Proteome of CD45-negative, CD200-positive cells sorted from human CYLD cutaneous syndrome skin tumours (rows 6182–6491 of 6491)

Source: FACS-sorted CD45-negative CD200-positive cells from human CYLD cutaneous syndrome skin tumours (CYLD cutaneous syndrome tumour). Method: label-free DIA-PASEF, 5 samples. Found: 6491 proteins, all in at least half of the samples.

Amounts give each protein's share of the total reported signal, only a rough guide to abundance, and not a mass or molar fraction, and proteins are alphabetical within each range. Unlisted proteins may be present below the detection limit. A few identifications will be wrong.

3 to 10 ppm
symbol	protein_id	protein
AAGAB	Q6PD74	Alpha- and gamma-adaptin-binding protein p34
ABCC10	Q5T3U5	ATP-binding cassette sub-family C member 10
ADGRL1	O94910	Adhesion G protein-coupled receptor L1
ADGRL2	O95490	Adhesion G protein-coupled receptor L2
ALKBH3	Q96Q83	Alpha-ketoglutarate-dependent dioxygenase alkB homolog 3
AMBRA1	Q9C0C7	Activating molecule in BECN1-regulated autophagy protein 1
AMY2A	P04746	Pancreatic alpha-amylase
ANAPC16	Q96DE5	Anaphase-promoting complex subunit 16
ANKRD13D	Q6ZTN6	Ankyrin repeat domain-containing protein 13D
ANKRD22	Q5VYY1	Ankyrin repeat domain-containing protein 22
AP1AR	Q63HQ0	AP-1 complex-associated regulatory protein
AP5Z1	O43299	AP-5 complex subunit zeta-1
ARFIP2	P53365	Arfaptin-2
ARHGAP18	Q8N392	Rho GTPase-activating protein 18
ARHGEF18	Q6ZSZ5	Rho guanine nucleotide exchange factor 18
ARMH3	Q5T2E6	Armadillo-like helical domain-containing protein 3
ATF2	P15336	Cyclic AMP-dependent transcription factor ATF-2
ATP2A3	Q93084	Sarcoplasmic/endoplasmic reticulum calcium ATPase 3
AUTS2	Q8WXX7	Autism susceptibility gene 2 protein
BAZ2A	Q9UIF9	Bromodomain adjacent to zinc finger domain protein 2A
BCOR	Q6W2J9	BCL-6 corepressor
BIN1	O00499	Myc box-dependent-interacting protein 1
BRD9	Q9H8M2	Bromodomain-containing protein 9
BRF1	Q92994	Transcription factor IIIB 90 kDa subunit
C1orf21	Q9H246	Uncharacterized protein C1orf21
C1orf43	Q9BWL3	Protein C1orf43
C1QTNF12	Q5T7M4	Adipolin
C3orf38	Q5JPI3	Uncharacterized protein C3orf38
CAP2	P40123	Adenylyl cyclase-associated protein 2
CBL	P22681	E3 ubiquitin-protein ligase CBL
CCDC88A	Q3V6T2	Girdin
CENATAC	Q86UT8	Centrosomal AT-AC splicing factor
CEP89	Q96ST8	Centrosomal protein of 89 kDa
CHD6	Q8TD26	Chromodomain-helicase-DNA-binding protein 6
CIBAR1	A1XBS5	CBY1-interacting BAR domain-containing protein 1
CIMAP1B	A8MYP8	Ciliary microtubule associated protein 1B
CKM	P06732	Creatine kinase M-type
CLDN1	O95832	Claudin-1
CLN8	Q9UBY8	Protein CLN8
CNKSR1	Q969H4	Connector enhancer of kinase suppressor of ras 1
CNTN1	Q12860	Contactin-1
COMMD4	Q9H0A8	COMM domain-containing protein 4
COX19	Q49B96	Cytochrome c oxidase assembly protein COX19
CUSTOS	Q96C57	Protein CUSTOS
DAPK1	P53355	Death-associated protein kinase 1
DCAF6	Q58WW2	DDB1- and CUL4-associated factor 6
DCP2	Q8IU60	m7GpppN-mRNA hydrolase
DGKE	P52429	Diacylglycerol kinase epsilon
DLX3	O60479	Homeobox protein DLX-3
DNAJA4	Q8WW22	DnaJ homolog subfamily A member 4
DNAJB14	Q8TBM8	DnaJ homolog subfamily B member 14
DTD2	Q96FN9	D-aminoacyl-tRNA deacylase 2
DUS1L	Q6P1R4	tRNA-dihydrouridine(16/17) synthase [NAD(P)(+)]-like
DUSP11	O75319	RNA/RNP complex-1-interacting phosphatase
DXO	O77932	Decapping and exoribonuclease protein
EEPD1	Q7L9B9	Endonuclease/exonuclease/phosphatase family domain-containing protein 1
ELAC1	Q9H777	Zinc phosphodiesterase ELAC protein 1
ENTPD5	O75356	Nucleoside diphosphate phosphatase ENTPD5
ENTR1	Q96C92	Endosome-associated-trafficking regulator 1
EPB41L3	Q9Y2J2	Band 4.1-like protein 3
EPCAM	P16422	Epithelial cell adhesion molecule
EPHB1	P54762	Ephrin type-B receptor 1
EPS8L1	Q8TE68	Epidermal growth factor receptor kinase substrate 8-like protein 1
EVC	P57679	EvC complex member EVC
EVL	Q9UI08	Ena/VASP-like protein
EXPH5	Q8NEV8	Exophilin-5
EXT2	Q93063	Exostosin-2
F9	P00740	Coagulation factor IX
FAM193A	P78312	Protein FAM193A
FAM210A	Q96ND0	Protein FAM210A
FAM3A	P98173	Protein FAM3A
FAM98C	Q17RN3	Protein FAM98C
FEM1B	Q9UK73	Protein fem-1 homolog B
FER	P16591	Tyrosine-protein kinase Fer
FERMT3	Q86UX7	Fermitin family homolog 3
FHIP1A	Q05DH4	FHF complex subunit HOOK-interacting protein 1A
GID8	Q9NWU2	Glucose-induced degradation protein 8 homolog
GLB1L3	Q8NCI6	Beta-galactosidase-1-like protein 3
GLS2	Q9UI32	Glutaminase liver isoform, mitochondrial
GNG5	P63218	Guanine nucleotide-binding protein G(I)/G(S)/G(O) subunit gamma-5
GNPNAT1	Q96EK6	Glucosamine 6-phosphate N-acetyltransferase
GON4L	Q3T8J9	GON-4-like protein
GSE1	Q14687	Genetic suppressor element 1
GTF2IRD1	Q9UHL9	General transcription factor II-I repeat domain-containing protein 1
HAL	P42357	Histidine ammonia-lyase
HFE	Q30201	Hereditary hemochromatosis protein
HUS1	O60921	Checkpoint protein HUS1
ICE2	Q659A1	Little elongation complex subunit 2
IGKC	P01834	Immunoglobulin kappa constant
IGSF9	Q9P2J2	Protein turtle homolog A
IKBKG	Q9Y6K9	NF-kappa-B essential modulator
IMPDH1	P20839	Inosine-5'-monophosphate dehydrogenase 1
ING1	Q9UK53	Inhibitor of growth protein 1
ING3	Q9NXR8	Inhibitor of growth protein 3
ING4	Q9UNL4	Inhibitor of growth protein 4
INPP5F	Q9Y2H2	Phosphatidylinositide phosphatase SAC2
INTS15	Q96N11	Integrator complex subunit 15
INTS6L	Q5JSJ4	Integrator complex subunit 6-like
ITGB2	P05107	Integrin beta-2
ITIH4	Q14624	Inter-alpha-trypsin inhibitor heavy chain H4
JAG1	P78504	Protein jagged-1
JPT1	Q9UK76	Jupiter microtubule associated homolog 1
JUN	P05412	Transcription factor Jun
JUND	P17535	Transcription factor JunD
KAT2A	Q92830	Histone acetyltransferase KAT2A
KDM3A	Q9Y4C1	Lysine-specific demethylase 3A
KDM4B	O94953	Lysine-specific demethylase 4B
KHDC4	Q7Z7F0	KH homology domain-containing protein 4
KIAA1755	Q5JYT7	Uncharacterized protein KIAA1755
KIF21A	Q7Z4S6	Kinesin-like protein KIF21A
KLHL15	Q96M94	Kelch-like protein 15
L1RE1	Q9UN81	LINE-1 retrotransposable element ORF1 protein
LCMT2	O60294	tRNA wybutosine-synthesizing protein 4
LIMD1	Q9UGP4	LIM domain-containing protein 1
LNX1	Q8TBB1	E3 ubiquitin-protein ligase LNX
LRIF1	Q5T3J3	Ligand-dependent nuclear receptor-interacting factor 1
LRIG2	O94898	Leucine-rich repeats and immunoglobulin-like domains protein 2
MAP3K1	Q13233	Mitogen-activated protein kinase kinase kinase 1
MAPK11	Q15759	Mitogen-activated protein kinase 11
MBD4	O95243	Methyl-CpG-binding domain protein 4
MCC	P23508	Colorectal mutant cancer protein
MCUB	Q9NWR8	Calcium uniporter regulatory subunit MCUb, mitochondrial
MED30	Q96HR3	Mediator of RNA polymerase II transcription subunit 30
MIB2	Q96AX9	E3 ubiquitin-protein ligase MIB2
MICU3	Q86XE3	Calcium uptake protein 3, mitochondrial
MIEN1	Q9BRT3	Migration and invasion enhancer 1
MMP7	P09237	Matrilysin
MOCS2	O96007	Molybdopterin synthase catalytic subunit
MRTFA	Q969V6	Myocardin-related transcription factor A
MSL2	Q9HCI7	E3 ubiquitin-protein ligase MSL2
MST1R	Q04912	Macrophage-stimulating protein receptor
MTG2	Q9H4K7	Mitochondrial ribosome-associated GTPase 2
MTUS1	Q9ULD2	Microtubule-associated tumor suppressor 1
MYCBP	Q99417	c-Myc-binding protein
MYO9A	B2RTY4	Unconventional myosin-IXa
MZT2B/MZT2A	Q6NZ67	Mitotic-spindle organizing protein 2B
NAP1L5	Q96NT1	Nucleosome assembly protein 1-like 5
NCBP2AS2	Q69YL0	Protein NCBP2AS2
NHSL1	Q5SYE7	NHS-like protein 1
NOTCH2	Q04721	Neurogenic locus notch homolog protein 2
NRP1	O14786	Neuropilin-1
NT5C3A	Q9H0P0	Cytosolic 5'-nucleotidase 3A
NUDT18	Q6ZVK8	8-oxo-dGDP phosphatase NUDT18
OGDHL	Q9ULD0	2-oxoglutarate dehydrogenase-like, mitochondrial
ORAI1	Q96D31	Calcium release-activated calcium channel protein 1
ORC1	Q13415	Origin recognition complex subunit 1
P4HTM	Q9NXG6	Transmembrane prolyl 4-hydroxylase
PARP14	Q460N5	Protein mono-ADP-ribosyltransferase PARP14
PATJ	Q8NI35	InaD-like protein
PBX2	P40425	Pre-B-cell leukemia transcription factor 2
PDRG1	Q9NUG6	p53 and DNA damage-regulated protein 1
PGM5	Q15124	Phosphoglucomutase-like protein 5
PHF20	Q9BVI0	PHD finger protein 20
PIK3CA	P42336	Phosphatidylinositol 4,5-bisphosphate 3-kinase catalytic subunit alpha isoform
PINX1	Q96BK5	PIN2/TERF1-interacting telomerase inhibitor 1
PJA1	Q8NG27	E3 ubiquitin-protein ligase Praja-1
PLEKHH3	Q7Z736	Pleckstrin homology domain-containing family H member 3
PLEKHO2	Q8TD55	Pleckstrin homology domain-containing family O member 2
PLG	P00747	Plasminogen
PNPLA2	Q96AD5	Patatin-like phospholipase domain-containing protein 2
POLRMT	O00411	DNA-directed RNA polymerase, mitochondrial
PPP1R11	O60927	E3 ubiquitin-protein ligase PPP1R11
PPP1R3D	O95685	Protein phosphatase 1 regulatory subunit 3D
PPP3CC	P48454	Serine/threonine-protein phosphatase 2B catalytic subunit gamma isoform
PPP3R1	P63098	Calcineurin subunit B type 1
PREPL	Q4J6C6	Prolyl endopeptidase-like
PSAP	P07602	Prosaposin
PUS7L	Q9H0K6	Pseudouridylate synthase PUS7L
PVR	P15151	Poliovirus receptor
PWWP3A	Q2TAK8	PWWP domain-containing DNA repair factor 3A
QSER1	Q2KHR3	Glutamine and serine-rich protein 1
R3HDM2	Q9Y2K5	R3H domain-containing protein 2
RAPGEF2	Q9Y4G8	Rap guanine nucleotide exchange factor 2
RASIP1	Q5U651	Ras-interacting protein 1
RASSF2	P50749	Ras association domain-containing protein 2
RBSN	Q9H1K0	Rabenosyn-5
REEP4	Q9H6H4	Receptor expression-enhancing protein 4
RFXAP	O00287	Regulatory factor X-associated protein
RMC1	Q96DM3	Regulator of MON1-CCZ1 complex
RNASEH1	O60930	Ribonuclease H1
RRP36	Q96EU6	Ribosomal RNA processing protein 36 homolog
SBSN	Q6UWP8	Suprabasin
SCRN3	Q0VDG4	Secernin-3
SEMA3B	Q13214	Semaphorin-3B
SETD6	Q8TBK2	N-lysine methyltransferase SETD6
SH3PXD2A	Q5TCZ1	SH3 and PX domain-containing protein 2A
SIRPA	P78324	Tyrosine-protein phosphatase non-receptor type substrate 1
SIRT1	Q96EB6	NAD-dependent protein deacetylase sirtuin-1
SLC16A1	P53985	Monocarboxylate transporter 1
SLC5A6	Q9Y289	Sodium-dependent multivitamin transporter
SLIT3	O75094	Slit homolog 3 protein
SMCR8	Q8TEV9	Guanine nucleotide exchange protein SMCR8
SMPD2	O60906	Sphingomyelin phosphodiesterase 2
SMYD4	Q8IYR2	Protein-lysine N-methyltransferase SMYD4
SNUPN	O95149	Snurportin-1
SNX13	Q9Y5W8	Sorting nexin-13
SNX29	Q8TEQ0	Sorting nexin-29
SOX13	Q9UN79	Transcription factor SOX-13
SPICE1	Q8N0Z3	Spindle and centriole-associated protein 1
SPOP	O43791	Speckle-type POZ protein
SRGAP1	Q7Z6B7	SLIT-ROBO Rho GTPase-activating protein 1
STARD3	Q14849	StAR-related lipid transfer protein 3
STEAP4	Q687X5	Metalloreductase STEAP4
STX10	O60499	Syntaxin-10
SULT1A3/SULT1A4	P0DMM9	Sulfotransferase 1A3
TBCE	Q15813	Tubulin-specific chaperone E
TCEA2	Q15560	Transcription elongation factor A protein 2
TCF12	Q99081	Transcription factor 12
TCTN1	Q2MV58	Tectonic-1
TJP2	Q9UDY2	Tight junction protein 2
TMCC1	O94876	Transmembrane and coiled-coil domains protein 1
TMCO4	Q5TGY1	Transmembrane and coiled-coil domain-containing protein 4
TMEM131L	A2VDJ0	Transmembrane protein 131-like
TMEM143	Q96AN5	Transmembrane protein 143
TOR3A	Q9H497	Torsin-3A
TPPP3	Q9BW30	Tubulin polymerization-promoting protein family member 3
TPST1	O60507	Protein-tyrosine sulfotransferase 1
TRAM1	Q15629	Translocating chain-associated membrane protein 1
TSEN2	Q8NCE0	tRNA-splicing endonuclease subunit Sen2
TSHZ2	Q9NRE2	Teashirt homolog 2
TTC17	Q96AE7	Tetratricopeptide repeat protein 17
TTC6	Q86TZ1	Tetratricopeptide repeat protein 6
TTC7B	Q86TV6	Tetratricopeptide repeat protein 7B
TTC9	Q92623	Tetratricopeptide repeat protein 9A
TTI2	Q6NXR4	TELO2-interacting protein 2
TUBGCP5	Q96RT8	Gamma-tubulin complex component 5
TXNDC11	Q6PKC3	Thioredoxin domain-containing protein 11
UBE2B	P63146	Ubiquitin-conjugating enzyme E2 B
UBE2H	P62256	Ubiquitin-conjugating enzyme E2 H
UBE3B	Q7Z3V4	Ubiquitin-protein ligase E3B
UBN2	Q6ZU65	Ubinuclein-2
USP20	Q9Y2K6	Ubiquitin carboxyl-terminal hydrolase 20
VPS13D	Q5THJ4	Intermembrane lipid transfer protein VPS13D
VPS37A	Q8NEZ2	Vacuolar protein sorting-associated protein 37A
WWP2	O00308	NEDD4-like E3 ubiquitin-protein ligase WWP2
ZBTB17	Q13105	Zinc finger and BTB domain-containing protein 17
ZBTB21	Q9ULJ3	Zinc finger and BTB domain-containing protein 21
ZNF121	P58317	Zinc finger protein 121
ZNF276	Q8N554	Zinc finger protein 276
ZNF407	Q9C0G0	Zinc finger protein 407
ZNF511	Q8NB15	Zinc finger protein 511
ZNF609	O15014	Zinc finger protein 609
ZNF616	Q08AN1	Zinc finger protein 616
ZNF648	Q5T619	Zinc finger protein 648
ZNF7	P17097	Zinc finger protein 7
ZNF771	Q7L3S4	Zinc finger protein 771
ZNF888	P0CJ79	Zinc finger protein 888

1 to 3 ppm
gene	protein_id	description
ACAD11	Q709F0	Acyl-CoA dehydrogenase family member 11
APOL3	O95236	Apolipoprotein L3
BCAR1	P56945	Breast cancer anti-estrogen resistance protein 1
C18orf21	Q32NC0	UPF0711 protein C18orf21
CCNH	P51946	Cyclin-H
CDH6	P55285	Cadherin-6
CEP44	Q9C0F1	Centrosomal protein of 44 kDa
CNNM2	Q9H8M5	Metal transporter CNNM2
CNST	Q6PJW8	Consortin
COL9A1	P20849	Collagen alpha-1(IX) chain
COPZ2	Q9P299	Coatomer subunit zeta-2
CORO1A	P31146	Coronin-1A
CXCR4	P61073	C-X-C chemokine receptor type 4
DENND1A	Q8TEH3	DENN domain-containing protein 1A
DPY30	Q9C005	Protein dpy-30 homolog
EIF1AD	Q8N9N8	Probable RNA-binding protein EIF1AD
EVI5L	Q96CN4	EVI5-like protein
FAM161A	Q3B820	Protein FAM161A
FSTL1	Q12841	Follistatin-related protein 1
GEMIN2	O14893	Gem-associated protein 2
ICE1	Q9Y2F5	Little elongation complex subunit 1
IFRD1	O00458	Interferon-related developmental regulator 1
JADE3	Q92613	Protein Jade-3
KIAA0753	Q2KHM9	Protein moonraker
KRT71	Q3SY84	Keratin, type II cytoskeletal 71
LPIN3	Q9BQK8	Phosphatidate phosphatase LPIN3
MAN2A1	Q16706	Alpha-mannosidase 2
MAP2K5	Q13163	Dual specificity mitogen-activated protein kinase kinase 5
MAP3K11	Q16584	Mitogen-activated protein kinase kinase kinase 11
MARK1	Q9P0L2	Serine/threonine-protein kinase MARK1
MED22	Q15528	Mediator of RNA polymerase II transcription subunit 22
MIGA1	Q8NAN2	Mitoguardin 1
MINDY3	Q9H8M7	Ubiquitin carboxyl-terminal hydrolase MINDY-3
MTHFD2L	Q9H903	Bifunctional methylenetetrahydrofolate dehydrogenase/cyclohydrolase 2, mitochondrial
MTMR14	Q8NCE2	Phosphatidylinositol-3,5-bisphosphate 3-phosphatase MTMR14
MUTYH	Q9UIF7	Adenine DNA glycosylase
NEBL	O76041	Nebulette
NFKBIE	O00221	NF-kappa-B inhibitor epsilon
PJA2	O43164	E3 ubiquitin-protein ligase Praja-2
PLPP1	O14494	Phospholipid phosphatase 1
POMT2	Q9UKY4	Protein O-mannosyl-transferase 2
PPP1R13B	Q96KQ4	Apoptosis-stimulating of p53 protein 1
SNAP25	P60880	Synaptosomal-associated protein 25
SVIP	Q8NHG7	Small VCP/p97-interacting protein
SYNJ2	O15056	Synaptojanin-2
TBC1D2	Q9BYX2	TBC1 domain family member 2A
TDRKH	Q9Y2W6	Tudor and KH domain-containing protein
TENT4B	Q8NDF8	Terminal nucleotidyltransferase 4B
TIAM1	Q13009	Rho guanine nucleotide exchange factor TIAM1
TIMM10B	Q9Y5J6	Mitochondrial import inner membrane translocase subunit Tim10 B
TIMM13	Q9Y5L4	Mitochondrial import inner membrane translocase subunit Tim13
TMF1	P82094	TATA element modulatory factor
TTYH3	Q9C0H2	Protein tweety homolog 3
TYW1	Q9NV66	S-adenosyl-L-methionine-dependent tRNA 4-demethylwyosine synthase TYW1
UBN1	Q9NPG3	Ubinuclein-1
WDR5B	Q86VZ2	WD repeat-containing protein 5B
ZNF286B/ZNF286A	P0CG31	Putative zinc finger protein 286B
ZNF354A	O60765	Zinc finger protein 354A
ZNF595	Q8IYB9	Zinc finger protein 595
ZSCAN2	Q7Z7L9	Zinc finger and SCAN domain-containing protein 2

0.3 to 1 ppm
gene	accession	description
FZD6	O60353	Frizzled-6
HLA-G	P17693	HLA class I histocompatibility antigen, alpha chain G
SALL2	Q9Y467	Sal-like protein 2